Title: Sodium-independent sulfate anion transporter (Slc26a11), Rattus norvegicus

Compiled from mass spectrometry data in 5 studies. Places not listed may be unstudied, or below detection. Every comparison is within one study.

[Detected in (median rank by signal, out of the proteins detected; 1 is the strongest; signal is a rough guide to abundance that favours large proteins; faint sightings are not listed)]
- NR8383 cells: no. 3000 of 6000 (1 study)
- kidney: no. 4200 of 7600 (2 studies, 4100 to 4400)
- cultured neuronal cells: no. 3900 of 6300 (1 study)
- bone marrow mesenchymal stromal cells: no. 5000 of 7300 (1 study)